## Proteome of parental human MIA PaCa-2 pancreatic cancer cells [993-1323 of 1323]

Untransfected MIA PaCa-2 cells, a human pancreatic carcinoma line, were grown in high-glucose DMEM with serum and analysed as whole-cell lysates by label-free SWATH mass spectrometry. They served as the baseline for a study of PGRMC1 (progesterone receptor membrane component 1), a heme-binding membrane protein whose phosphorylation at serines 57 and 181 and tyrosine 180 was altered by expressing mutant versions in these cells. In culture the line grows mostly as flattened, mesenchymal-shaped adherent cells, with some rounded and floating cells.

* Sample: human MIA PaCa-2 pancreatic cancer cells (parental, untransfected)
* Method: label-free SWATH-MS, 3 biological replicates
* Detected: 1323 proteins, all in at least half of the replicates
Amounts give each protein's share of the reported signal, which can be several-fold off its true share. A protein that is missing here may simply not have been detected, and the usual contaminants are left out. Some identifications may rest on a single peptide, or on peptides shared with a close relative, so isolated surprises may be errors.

Rank	Gene name	Amount (ppm)
993	EPHX1	40
994	NPC2	40
995	SCFD1	40
996	ABHD11	40
997	TP53	40
998	CSNK2A1	39
999	LSM4	39
1000	MGST3	39
1001	G6PD	39
1002	CISD1	39
1003	ACAA1	39
1004	CSNK2A2	39
1005	NPLOC4	38
1006	GDI1	38
1007	KLC1	38
1008	CHORDC1	38
1009	ILVBL	38
1010	DDX19B	38
1011	HSD17B11	37
1012	SRSF7	37
1013	MARCKSL1	37
1014	RRS1	36
1015	RPA1	36
1016	PLBD1	36
1017	PMPCA	36
1018	TOP2B	36
1019	SGTA	36
1020	ADSS2	36
1021	NUP205	36
1022	LYPLA1	36
1023	HDGFL2	35
1024	DDX18	35
1025	RP2	35
1026	METAP2	35
1027	DRG1	35
1028	EDC4	35
1029	CNP	35
1030	ATP6V1B2	35
1031	ACAT2	35
1032	PRP4K	35
1033	CORO1C	35
1034	MRPL2	34
1035	SEC63	34
1036	NAP1L4	34
1037	HNRNPH2	34
1038	ADSL	34
1039	UBA2	34
1040	PML	34
1041	DUSP3	34
1042	RRBP1	33
1043	PNN	33
1044	AP3D1	33
1045	ERLIN2	33
1046	CPSF7	32
1047	ATOX1	32
1048	SSR3	32
1049	MACROH2A2	32
1050	CTTN	32
1051	TP53I3	32
1052	AP1B1	31
1053	S100A16	31
1054	HIBCH	31
1055	UGGT1	31
1056	HACD3	31
1057	CARHSP1	30
1058	MRPL44	30
1059	ENDOG	30
1060	FUBP3	30
1061	MACROD1	30
1062	TAPBP	30
1063	TBCD	30
1064	RHOA	30
1065	FAM114A1	30
1066	BTF3L4	30
1067	THUMPD1	30
1068	MCCC1	30
1069	AK3	29
1070	COPS2	29
1071	NQO2	29
1072	STXBP3	29
1073	SCP2	29
1074	SF1	29
1075	ACO1	28
1076	HUWE1	28
1077	B2M	28
1078	XPNPEP1	28
1079	AKR7A2	28
1080	DPM1	28
1081	LUC7L2	28
1082	HTRA2	28
1083	SLC25A24	28
1084	CAB39	28
1085	ACSF2	28
1086	PFDN5	27
1087	NAA15	27
1088	MRPL50	27
1089	MKI67	27
1090	SACM1L	27
1091	ATP6V1C1	27
1092	TWF1	27
1093	CLIC4	27
1094	NIBAN2	27
1095	LGALS3BP	27
1096	SLC39A14	27
1097	NIPSNAP3A	27
1098	LSM1	27
1099	LSM8	27
1100	PEX11B	26
1101	XRN2	26
1102	PAM16	26
1103	DYNLT1	26
1104	ABHD10	26
1105	RDX	26
1106	TP53BP1	25
1107	PFAS	25
1108	LARP1	25
1109	TNPO3	25
1110	CTNNA2	25
1111	MFSD10	25
1112	PTPMT1	24
1113	ACIN1	24
1114	TRIP10	24
1115	AGPS	24
1116	MRPL11	24
1117	PLPP1	24
1118	NIF3L1	24
1119	ABCE1	23
1120	S100A6	23
1121	PURB	23
1122	NUCKS1	23
1123	UGP2	23
1124	CEBPZ	23
1125	USP7	23
1126	OXSR1	23
1127	GNL3	23
1128	EIF4B	23
1129	VASP	23
1130	FTSJ3	23
1131	UPF1	23
1132	ARF6	22
1133	KRR1	22
1134	LSM2	22
1135	RGPD3	22
1136	PEX19	22
1137	RPS15	22
1138	PITRM1	22
1139	HDLBP	21
1140	MRPS27	21
1141	PTPN11	21
1142	MAP2K2	21
1143	USP11	21
1144	DNAJA3	21
1145	GLRX5	21
1146	L2HGDH	21
1147	TPD52	21
1148	SH3GLB1	21
1149	ATP6V1H	21
1150	PAK2	21
1151	TSPAN1	21
1152	CDV3	21
1153	NUMA1	21
1154	TECR	21
1155	PXN	20
1156	APEH	20
1157	DPYD	20
1158	PRRC1	20
1159	TMED2	20
1160	PCYOX1	20
1161	CLIP2	20
1162	ADI1	19
1163	COQ5	19
1164	TMEM43	19
1165	GBA1	19
1166	CRKL	19
1167	BPHL	19
1168	SF3B4	19
1169	MCTS1	19
1170	UTP14A	19
1171	PSPC1	18
1172	SHC1	18
1173	TRMT10C	18
1174	VKORC1L1	17
1175	CLPX	17
1176	TBL3	17
1177	TXNIP	17
1178	ABCF1	17
1179	DNTTIP2	17
1180	PHPT1	17
1181	MRPL10	17
1182	TRMT112	17
1183	MSH6	17
1184	UBA3	17
1185	SRP19	17
1186	HNRNPUL1	16
1187	USP39	16
1188	SELENOF	16
1189	AKR1A1	16
1190	POLR1C	16
1191	DPY30	16
1192	ITPA	16
1193	SEPTIN11	16
1194	NDUFA11	16
1195	HINT2	15
1196	DNAJC13	15
1197	REEP6	15
1198	CNPY2	15
1199	CTPS1	15
1200	CNN2	15
1201	APIP	15
1202	TSFM	15
1203	LPCAT1	15
1204	BCL2L13	15
1205	LYAR	14
1206	ACADM	14
1207	CUL1	14
1208	PTPRF	14
1209	CSTF3	14
1210	CIRBP	14
1211	BAG6	14
1212	ATXN10	14
1213	GPD2	14
1214	MRPL38	14
1215	GOLT1B	14
1216	PDCD10	14
1217	GFPT1	13
1218	NOL6	13
1219	SF3B6	13
1220	TNS3	13
1221	QDPR	13
1222	PLCB3	13
1223	NDUFS6	13
1224	RAD50	13
1225	PHAX	13
1226	UBAP2L	12
1227	TOMM34	12
1228	APOO	12
1229	PFKM	12
1230	HMOX2	12
1231	HMGCL	12
1232	ARPC2	12
1233	QARS1	12
1234	PELP1	12
1235	CBX5	12
1236	FKBP5	12
1237	OCIAD2	12
1238	DYNC1I2	12
1239	OXCT1	11
1240	GSS	11
1241	ATP1B3	11
1242	NAT10	11
1243	SAR1A	11
1244	ITGA3	11
1245	UFL1	11
1246	BCCIP	11
1247	BZW1	11
1248	MRPL28	10
1249	FAHD2A	9.9
1250	PLBD2	9.6
1251	ACAD10	9.6
1252	M6PR	9.5
1253	APP	9.4
1254	SNCG	9.3
1255	PNPT1	9.3
1256	NOMO1	9.2
1257	NDUFAF4	9.2
1258	CPSF2	9.2
1259	NCKAP1	9.1
1260	EIF3E	8.8
1261	DRAP1	8.7
1262	PTGR1	8.6
1263	SUMO1	8.5
1264	TXNRD2	8.4
1265	XPO7	8.2
1266	RAVER1	8.2
1267	LMAN2	8.1
1268	DRG2	8
1269	NOLC1	7.9
1270	SAP18	7.9
1271	HEBP2	7.9
1272	COTL1	7.9
1273	MPI	7.8
1274	LRRFIP1	7.8
1275	SLC44A2	7.5
1276	DPH2	7.5
1277	VBP1	7
1278	MRPL19	7
1279	SNRNP70	7
1280	BID	6.9
1281	THOP1	6.7
1282	BCS1L	6.6
1283	MGMT	6.6
1284	NUP62	6.4
1285	MRC2	6.3
1286	FBXO2	6.2
1287	TBC1D9B	6.1
1288	TMCO1	6.1
1289	COPG1	6.1
1290	PDHX	6
1291	PDCD4	6
1292	LACTB	5.8
1293	DDRGK1	5.7
1294	AP3B1	5.5
1295	PNPLA6	5.4
1296	PRCP	5.4
1297	MECP2	5.3
1298	S100A1	5.1
1299	CTNNBL1	5
1300	ALDH4A1	5
1301	TKFC	4.9
1302	IKBIP	4.9
1303	SCLY	4.7
1304	MCM6	4.6
1305	NDRG1	4.6
1306	POGLUT3	4.4
1307	NOL3	4.2
1308	NUP133	4.2
1309	CDIPT	4
1310	ASMTL	3.8
1311	ISYNA1	3.2
1312	SRP72	3.1
1313	RAD23A	3
1314	SEC61A1	2.6
1315	NOP53	2.4
1316	SERPINB1	2.2
1317	IFI16	2
1318	CCDC124	1.6
1319	HADH	1.6
1320	ACOX1	1.3
1321	ATG7	1.3
1322	PSIP1	1.2
1323	TOMM40	0.79